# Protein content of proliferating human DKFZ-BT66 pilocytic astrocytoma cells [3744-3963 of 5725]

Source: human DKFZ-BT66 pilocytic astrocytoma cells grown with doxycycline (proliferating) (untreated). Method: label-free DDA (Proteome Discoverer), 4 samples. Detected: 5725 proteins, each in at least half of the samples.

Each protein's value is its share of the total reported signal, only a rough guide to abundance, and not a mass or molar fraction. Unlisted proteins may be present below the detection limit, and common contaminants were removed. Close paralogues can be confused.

| rank | gene | protein | amount (ppm) | detected in |
| --- | --- | --- | --- | --- |
| 3744 | UBR7 | Putative E3 ubiquitin-protein ligase UBR7 | 8.3 | 4/4 |
| 3745 | DCUN1D1 | DCN1-like protein 1 | 8.2 | 4/4 |
| 3746 | NEK9 | Serine/threonine-protein kinase Nek9 | 8.2 | 4/4 |
| 3747 | PGS1 | CDP-diacylglycerol--glycerol-3-phosphate 3-phosphatidyltransferase, mitochondrial | 8.2 | 4/4 |
| 3748 | GFM2 | Ribosome-releasing factor 2, mitochondrial | 8.2 | 4/4 |
| 3749 | DDR2 | Discoidin domain-containing receptor 2 | 8.2 | 4/4 |
| 3750 | RELB | Transcription factor RelB | 8.2 | 4/4 |
| 3751 | TMEM68 | DGAT1/2-independent enzyme synthesizing storage lipids | 8.2 | 4/4 |
| 3752 | MAGOHB | Protein mago nashi homolog 2 | 8.2 | 4/4 |
| 3753 | CDC40 | Pre-mRNA-processing factor 17 | 8.1 | 4/4 |
| 3754 | SSU72 | RNA polymerase II subunit A C-terminal domain phosphatase SSU72 | 8.1 | 4/4 |
| 3755 | NUDT2 | Bis(5'-nucleosyl)-tetraphosphatase [asymmetrical] | 8.1 | 4/4 |
| 3756 | FOSL1 | Fos-related antigen 1 | 8.1 | 4/4 |
| 3757 | OSBPL3 | Oxysterol-binding protein-related protein 3 | 8.1 | 4/4 |
| 3758 | ATPAF1 | ATP synthase mitochondrial F1 complex assembly factor 1 | 8.1 | 4/4 |
| 3759 | ELOVL5 | Very long chain fatty acid elongase 5 | 8.1 | 4/4 |
| 3760 | PIK3C2A | Phosphatidylinositol 4-phosphate 3-kinase C2 domain-containing subunit alpha | 8.1 | 4/4 |
| 3761 | RBM33 | RNA-binding protein 33 | 8.1 | 4/4 |
| 3762 | CHMP2A | Charged multivesicular body protein 2a | 8.1 | 4/4 |
| 3763 | OBSL1 | Obscurin-like protein 1 | 8 | 4/4 |
| 3764 | CDK9 | Cyclin-dependent kinase 9 | 8 | 4/4 |
| 3765 | MED12 | Mediator of RNA polymerase II transcription subunit 12 | 8 | 4/4 |
| 3766 | ABCC4 | ATP-binding cassette sub-family C member 4 | 8 | 4/4 |
| 3767 | RNF114 | E3 ubiquitin-protein ligase RNF114 | 8 | 4/4 |
| 3768 | SIK3 | Serine/threonine-protein kinase SIK3 | 8 | 4/4 |
| 3769 | RND3 | Rho-related GTP-binding protein RhoE | 8 | 4/4 |
| 3770 | PIH1D1 | PIH1 domain-containing protein 1 | 8 | 4/4 |
| 3771 | ACAD11 | Acyl-CoA dehydrogenase family member 11 | 8 | 4/4 |
| 3772 | SLC33A1 | Acetyl-coenzyme A transporter 1 | 8 | 4/4 |
| 3773 | USP4 | Ubiquitin carboxyl-terminal hydrolase 4 | 8 | 4/4 |
| 3774 | TBL1X | F-box-like/WD repeat-containing protein TBL1X | 7.9 | 4/4 |
| 3775 | MTMR2 | Phosphatidylinositol-3,5-bisphosphate 3-phosphatase MTMR2 | 7.9 | 4/4 |
| 3776 | TRAPPC8 | Trafficking protein particle complex subunit 8 | 7.9 | 4/4 |
| 3777 | SNX17 | Sorting nexin-17 | 7.9 | 4/4 |
| 3778 | PES1 | Pescadillo homolog | 7.9 | 4/4 |
| 3779 | ACOX3 | Peroxisomal acyl-coenzyme A oxidase 3 | 7.9 | 4/4 |
| 3780 | IDI1 | Isopentenyl-diphosphate Delta-isomerase 1 | 7.9 | 4/4 |
| 3781 | THOC3 | THO complex subunit 3 | 7.9 | 4/4 |
| 3782 | SLMAP | Sarcolemmal membrane-associated protein | 7.9 | 4/4 |
| 3783 | L2HGDH | L-2-hydroxyglutarate dehydrogenase, mitochondrial | 7.9 | 4/4 |
| 3784 | LRRN4CL | LRRN4 C-terminal-like protein | 7.9 | 4/4 |
| 3785 | AGPAT3 | 1-acyl-sn-glycerol-3-phosphate acyltransferase gamma | 7.8 | 4/4 |
| 3786 | PCID2 | PCI domain-containing protein 2 | 7.8 | 4/4 |
| 3787 | ZBTB7A | Zinc finger and BTB domain-containing protein 7A | 7.8 | 4/4 |
| 3788 | FOSL2 | Fos-related antigen 2 | 7.8 | 4/4 |
| 3789 | TM7SF2 | Delta(14)-sterol reductase TM7SF2 | 7.8 | 4/4 |
| 3790 | MRPL20 | Large ribosomal subunit protein bL20m | 7.8 | 4/4 |
| 3791 | ORC3 | Origin recognition complex subunit 3 | 7.8 | 4/4 |
| 3792 | TAF10 | Transcription initiation factor TFIID subunit 10 | 7.8 | 4/4 |
| 3793 | MED30 | Mediator of RNA polymerase II transcription subunit 30 | 7.8 | 4/4 |
| 3794 | BRI3BP | BRI3-binding protein | 7.8 | 4/4 |
| 3795 | SELENOI | Ethanolaminephosphotransferase 1 | 7.8 | 4/4 |
| 3796 | RYBP | RING1 and YY1-binding protein | 7.8 | 4/4 |
| 3797 | PFKFB3 | 6-phosphofructo-2-kinase/fructose-2,6-bisphosphatase 3 | 7.8 | 4/4 |
| 3798 | ERI1 | 3'-5' exoribonuclease 1 | 7.8 | 4/4 |
| 3799 | SH3PXD2A | SH3 and PX domain-containing protein 2A | 7.7 | 4/4 |
| 3800 | CDC42EP1 | Cdc42 effector protein 1 | 7.7 | 4/4 |
| 3801 | AURKB | Aurora kinase B | 7.7 | 4/4 |
| 3802 | PCDHGB4 | Protocadherin gamma-B4 | 7.7 | 4/4 |
| 3803 | BZW2 | eIF5-mimic protein 1 | 7.7 | 4/4 |
| 3804 | PPP6R2 | Serine/threonine-protein phosphatase 6 regulatory subunit 2 | 7.7 | 4/4 |
| 3805 | FAM20B | Glycosaminoglycan xylosylkinase | 7.7 | 4/4 |
| 3806 | PEAK1 | Inactive tyrosine-protein kinase PEAK1 | 7.7 | 4/4 |
| 3807 | SLC20A1 | Sodium-dependent phosphate transporter 1 | 7.7 | 4/4 |
| 3808 | CC2D1A | Coiled-coil and C2 domain-containing protein 1A | 7.7 | 4/4 |
| 3809 | PANX1 | Pannexin-1 | 7.7 | 4/4 |
| 3810 | SMARCD1 | SWI/SNF-related matrix-associated actin-dependent regulator of chromatin subfamily D member 1 | 7.6 | 4/4 |
| 3811 | OSBP2 | Oxysterol-binding protein 2 | 7.6 | 4/4 |
| 3812 | LUC7L | Putative RNA-binding protein Luc7-like 1 | 7.6 | 4/4 |
| 3813 | ZPR1 | Zinc finger protein ZPR1 | 7.6 | 4/4 |
| 3814 | MTCL1 | Microtubule cross-linking factor 1 | 7.6 | 4/4 |
| 3815 | GUK1 | Guanylate kinase | 7.6 | 4/4 |
| 3816 | PDPK1 | 3-phosphoinositide-dependent protein kinase 1 | 7.6 | 4/4 |
| 3817 | STX10 | Syntaxin-10 | 7.6 | 4/4 |
| 3818 | GOSR2 | Golgi SNAP receptor complex member 2 | 7.6 | 4/4 |
| 3819 | CUL4A | Cullin-4A | 7.6 | 4/4 |
| 3820 | USP19 | Ubiquitin carboxyl-terminal hydrolase 19 | 7.5 | 4/4 |
| 3821 | Q1RMK2 | (Bos taurus) IGHM protein | 7.5 | 4/4 |
| 3822 | IFITM3 | Interferon-induced transmembrane protein 3 | 7.5 | 4/4 |
| 3823 | H1-1 | Histone H1.1 | 7.5 | 4/4 |
| 3824 | HIRIP3 | HIRA-interacting protein 3 | 7.5 | 4/4 |
| 3825 | MRPL16 | Large ribosomal subunit protein uL16m | 7.5 | 4/4 |
| 3826 | UTP14A | U3 small nucleolar RNA-associated protein 14 homolog A | 7.5 | 4/4 |
| 3827 | MTIF2 | Translation initiation factor IF-2, mitochondrial | 7.5 | 4/4 |
| 3828 | SCYL2 | SCY1-like protein 2 | 7.5 | 4/4 |
| 3829 | FOXRED1 | FAD-dependent oxidoreductase domain-containing protein 1 | 7.5 | 4/4 |
| 3830 | RBPMS | RNA-binding protein with multiple splicing | 7.5 | 4/4 |
| 3831 | ATP6V1D | V-type proton ATPase subunit D | 7.5 | 4/4 |
| 3832 | PHF14 | PHD finger protein 14 | 7.5 | 4/4 |
| 3833 | TELO2 | Telomere length regulation protein TEL2 homolog | 7.5 | 4/4 |
| 3834 | ATF2 | Cyclic AMP-dependent transcription factor ATF-2 | 7.5 | 4/4 |
| 3835 | PHF1 | PHD finger protein 1 | 7.5 | 4/4 |
| 3836 | MEMO1 | Protein MEMO1 | 7.4 | 4/4 |
| 3837 | FAH | Fumarylacetoacetase | 7.4 | 4/4 |
| 3838 | MED24 | Mediator of RNA polymerase II transcription subunit 24 | 7.4 | 4/4 |
| 3839 | PACS1 | Phosphofurin acidic cluster sorting protein 1 | 7.4 | 4/4 |
| 3840 | C4B | Complement C4-B | 7.4 | 4/4 |
| 3841 | POLR2D | DNA-directed RNA polymerase II subunit RPB4 | 7.4 | 4/4 |
| 3842 | UBE2O | (E3-independent) E2 ubiquitin-conjugating enzyme | 7.4 | 4/4 |
| 3843 | DCTN6 | Dynactin subunit 6 | 7.4 | 4/4 |
| 3844 | MAP2 | Microtubule-associated protein 2 | 7.4 | 4/4 |
| 3845 | ZNF740 | Zinc finger protein 740 | 7.4 | 4/4 |
| 3846 | NCKIPSD | NCK-interacting protein with SH3 domain | 7.4 | 4/4 |
| 3847 | YTHDC1 | YTH domain-containing protein 1 | 7.4 | 4/4 |
| 3848 | PWP1 | Periodic tryptophan protein 1 homolog | 7.4 | 4/4 |
| 3849 | C2orf49 | Ashwin | 7.4 | 4/4 |
| 3850 | IKBKB | Inhibitor of nuclear factor kappa-B kinase subunit beta | 7.3 | 4/4 |
| 3851 | CAB39 | Calcium-binding protein 39 | 7.3 | 4/4 |
| 3852 | CHTOP | Chromatin target of PRMT1 protein | 7.3 | 4/4 |
| 3853 | CTTNBP2NL | CTTNBP2 N-terminal-like protein | 7.3 | 4/4 |
| 3854 | SATB2 | DNA-binding protein SATB2 | 7.3 | 4/4 |
| 3855 | TRIO | Triple functional domain protein | 7.3 | 4/4 |
| 3856 | TMEM222 | Transmembrane protein 222 | 7.3 | 4/4 |
| 3857 | MVB12A | Multivesicular body subunit 12A | 7.3 | 4/4 |
| 3858 | EP300 | Histone acetyltransferase p300 | 7.3 | 4/4 |
| 3859 | MICALL1 | MICAL-like protein 1 | 7.3 | 4/4 |
| 3860 | CCDC134 | Coiled-coil domain-containing protein 134 | 7.3 | 4/4 |
| 3861 | LRRC1 | Leucine-rich repeat-containing protein 1 | 7.3 | 4/4 |
| 3862 | TBC1D9B | TBC1 domain family member 9B | 7.3 | 4/4 |
| 3863 | SLC35F6 | Solute carrier family 35 member F6 | 7.3 | 4/4 |
| 3864 | ME3 | NADP-dependent malic enzyme, mitochondrial | 7.3 | 4/4 |
| 3865 | COMMD8 | COMM domain-containing protein 8 | 7.2 | 4/4 |
| 3866 | ARAP1 | Arf-GAP with Rho-GAP domain, ANK repeat and PH domain-containing protein 1 | 7.2 | 4/4 |
| 3867 | TLL1 | Tolloid-like protein 1 | 7.2 | 4/4 |
| 3868 | UBE4B | Ubiquitin conjugation factor E4 B | 7.2 | 4/4 |
| 3869 | ZC3H4 | Zinc finger CCCH domain-containing protein 4 | 7.2 | 4/4 |
| 3870 | IFIT2 | Interferon-induced protein with tetratricopeptide repeats 2 | 7.2 | 4/4 |
| 3871 | SRPX2 | Sushi repeat-containing protein SRPX2 | 7.2 | 3/4 |
| 3872 | UHRF2 | E3 ubiquitin-protein ligase UHRF2 | 7.2 | 4/4 |
| 3873 | IBA57 | Iron-sulfur cluster assembly factor IBA57, mitochondrial | 7.2 | 4/4 |
| 3874 | DHFR | Dihydrofolate reductase | 7.2 | 4/4 |
| 3875 | MRPL33 | Large ribosomal subunit protein bL33m | 7.2 | 4/4 |
| 3876 | NUMB | Protein numb homolog | 7.1 | 4/4 |
| 3877 | NIPBL | Nipped-B-like protein | 7.1 | 4/4 |
| 3878 | PAWR | PRKC apoptosis WT1 regulator protein | 7.1 | 4/4 |
| 3879 | DNAAF5 | Dynein axonemal assembly factor 5 | 7.1 | 4/4 |
| 3880 | MT-ND4 | NADH-ubiquinone oxidoreductase chain 4 | 7.1 | 4/4 |
| 3881 | REPS2 | RalBP1-associated Eps domain-containing protein 2 | 7.1 | 4/4 |
| 3882 | TEX264 | Testis-expressed protein 264 | 7.1 | 4/4 |
| 3883 | PLEKHA5 | Pleckstrin homology domain-containing family A member 5 | 7.1 | 4/4 |
| 3884 | NRIP3 | Nuclear receptor-interacting protein 3 | 7 | 4/4 |
| 3885 | THTPA | Thiamine-triphosphatase | 7 | 4/4 |
| 3886 | XPNPEP3 | Xaa-Pro aminopeptidase 3 | 7 | 4/4 |
| 3887 | HPF1 | Histone PARylation factor 1 | 7 | 4/4 |
| 3888 | UBE2Q1 | Ubiquitin-conjugating enzyme E2 Q1 | 7 | 4/4 |
| 3889 | RETREG3 | Reticulophagy regulator 3 | 7 | 4/4 |
| 3890 | NHSL3 | NHS-like protein 3 | 7 | 4/4 |
| 3891 | SCO2 | Protein SCO2 homolog, mitochondrial | 7 | 4/4 |
| 3892 | FAM8A1 | Protein FAM8A1 | 7 | 4/4 |
| 3893 | SMAD2 | Mothers against decapentaplegic homolog 2 | 7 | 4/4 |
| 3894 | CDC42BPA | Serine/threonine-protein kinase MRCK alpha | 7 | 4/4 |
| 3895 | TP53RK | EKC/KEOPS complex subunit TP53RK | 7 | 4/4 |
| 3896 | KCMF1 | E3 ubiquitin-protein ligase KCMF1 | 7 | 4/4 |
| 3897 | HTT | Huntingtin | 7 | 4/4 |
| 3898 | NLN | Neurolysin, mitochondrial | 6.9 | 4/4 |
| 3899 | LRCH3 | DISP complex protein LRCH3 | 6.9 | 4/4 |
| 3900 | KIF4A | Chromosome-associated kinesin KIF4A | 6.9 | 4/4 |
| 3901 | ISCU | Iron-sulfur cluster assembly enzyme ISCU | 6.9 | 4/4 |
| 3902 | ARAP3 | Arf-GAP with Rho-GAP domain, ANK repeat and PH domain-containing protein 3 | 6.9 | 4/4 |
| 3903 | MAK16 | Protein MAK16 homolog | 6.9 | 4/4 |
| 3904 | WDR55 | WD repeat-containing protein 55 | 6.9 | 4/4 |
| 3905 | TRIAP1 | TP53-regulated inhibitor of apoptosis 1 | 6.9 | 4/4 |
| 3906 | CSNK1E | Casein kinase I isoform epsilon | 6.9 | 4/4 |
| 3907 | ALG9 | Alpha-1,2-mannosyltransferase ALG9 | 6.9 | 4/4 |
| 3908 | STK4 | Serine/threonine-protein kinase 4 | 6.9 | 4/4 |
| 3909 | LPCAT2 | Lysophosphatidylcholine acyltransferase 2 | 6.9 | 4/4 |
| 3910 | OXA1L | Mitochondrial inner membrane protein OXA1L | 6.9 | 4/4 |
| 3911 | FAM50B | Protein FAM50B | 6.9 | 4/4 |
| 3912 | MDN1 | Midasin | 6.9 | 4/4 |
| 3913 | FIGNL1 | Fidgetin-like protein 1 | 6.9 | 4/4 |
| 3914 | UTP18 | U3 small nucleolar RNA-associated protein 18 homolog | 6.9 | 4/4 |
| 3915 | CHMP4A | Charged multivesicular body protein 4a | 6.9 | 4/4 |
| 3916 | ABRACL | Costars family protein ABRACL | 6.9 | 4/4 |
| 3917 | OXSM | 3-oxoacyl-[acyl-carrier-protein] synthase, mitochondrial | 6.9 | 4/4 |
| 3918 | TNFRSF10D | Tumor necrosis factor receptor superfamily member 10D | 6.8 | 4/4 |
| 3919 | C12orf57 | Protein C10 | 6.8 | 4/4 |
| 3920 | SERINC1 | Serine incorporator 1 | 6.8 | 4/4 |
| 3921 | PPP3R1 | Calcineurin subunit B type 1 | 6.8 | 4/4 |
| 3922 | SMARCD2 | SWI/SNF-related matrix-associated actin-dependent regulator of chromatin subfamily D member 2 | 6.8 | 4/4 |
| 3923 | POLE4 | DNA polymerase epsilon subunit 4 | 6.8 | 4/4 |
| 3924 | JMJD1C | Probable JmjC domain-containing histone demethylation protein 2C | 6.8 | 4/4 |
| 3925 | DCAF1 | DDB1- and CUL4-associated factor 1 | 6.8 | 4/4 |
| 3926 | NUBP1 | Cytosolic Fe-S cluster assembly factor NUBP1 | 6.8 | 4/4 |
| 3927 | NAPRT | Nicotinate phosphoribosyltransferase | 6.8 | 4/4 |
| 3928 | ANGPTL2 | Angiopoietin-related protein 2 | 6.8 | 4/4 |
| 3929 | ANTXR1 | Anthrax toxin receptor 1 | 6.8 | 4/4 |
| 3930 | CDK7 | Cyclin-dependent kinase 7 | 6.8 | 4/4 |
| 3931 | RIOX1 | Ribosomal oxygenase 1 | 6.8 | 4/4 |
| 3932 | BRK1 | Protein BRICK1 | 6.8 | 4/4 |
| 3933 | SMG9 | Nonsense-mediated mRNA decay factor SMG9 | 6.7 | 4/4 |
| 3934 | MRPL23 | Large ribosomal subunit protein uL23m | 6.7 | 4/4 |
| 3935 | DDX24 | ATP-dependent RNA helicase DDX24 | 6.7 | 4/4 |
| 3936 | CNNM3 | Metal transporter CNNM3 | 6.7 | 4/4 |
| 3937 | TTC9C | Tetratricopeptide repeat protein 9C | 6.7 | 4/4 |
| 3938 | ASF1B | Histone chaperone ASF1B | 6.7 | 4/4 |
| 3939 | NMD3 | 60S ribosomal export protein NMD3 | 6.7 | 4/4 |
| 3940 | WDR13 | WD repeat-containing protein 13 | 6.7 | 4/4 |
| 3941 | GCLC | Glutamate--cysteine ligase catalytic subunit | 6.7 | 4/4 |
| 3942 | DIPK2A | Divergent protein kinase domain 2A | 6.7 | 4/4 |
| 3943 | COL5A1 | Collagen alpha-1(V) chain | 6.7 | 4/4 |
| 3944 | POLR1E | DNA-directed RNA polymerase I subunit RPA49 | 6.7 | 4/4 |
| 3945 | PPWD1 | Peptidylprolyl isomerase domain and WD repeat-containing protein 1 | 6.7 | 4/4 |
| 3946 | TPMT | Thiopurine S-methyltransferase | 6.7 | 4/4 |
| 3947 | SPR | Sepiapterin reductase | 6.7 | 4/4 |
| 3948 | SIPA1L1 | Signal-induced proliferation-associated 1-like protein 1 | 6.7 | 4/4 |
| 3949 | PRPH | Peripherin | 6.7 | 4/4 |
| 3950 | MEST | Mesoderm-specific transcript homolog protein | 6.7 | 4/4 |
| 3951 | EPS8L2 | Epidermal growth factor receptor kinase substrate 8-like protein 2 | 6.6 | 4/4 |
| 3952 | TENM3 | Teneurin-3 | 6.6 | 4/4 |
| 3953 | AGPAT4 | 1-acyl-sn-glycerol-3-phosphate acyltransferase delta | 6.6 | 4/4 |
| 3954 | LTBP4 | Latent-transforming growth factor beta-binding protein 4 | 6.6 | 4/4 |
| 3955 | CEP43 | Centrosomal protein 43 | 6.6 | 4/4 |
| 3956 | STXBP5 | Syntaxin-binding protein 5 | 6.6 | 4/4 |
| 3957 | CCZ1B | Vacuolar fusion protein CCZ1 homolog B | 6.6 | 4/4 |
| 3958 | DCUN1D5 | DCN1-like protein 5 | 6.6 | 4/4 |
| 3959 | SURF6 | Surfeit locus protein 6 | 6.6 | 4/4 |
| 3960 | GNPDA2 | Glucosamine-6-phosphate deaminase 2 | 6.6 | 4/4 |
| 3961 | NCOR1 | Nuclear receptor corepressor 1 | 6.5 | 4/4 |
| 3962 | TMED8 | Protein TMED8 | 6.5 | 4/4 |
| 3963 | VPS35L | VPS35 endosomal protein-sorting factor-like | 6.5 | 4/4 |